galnt7, Polypeptide N-acetylgalactosaminyltransferase, Danio rerio

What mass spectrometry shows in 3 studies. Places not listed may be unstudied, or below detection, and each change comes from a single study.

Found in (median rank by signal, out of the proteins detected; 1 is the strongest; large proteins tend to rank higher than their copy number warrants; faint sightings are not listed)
embryo: no. 1600 of 3800 (1 study)
atrium: no. 3600 of 5300 (1 study)
larval trunk: no. 3800 of 5700 (1 study)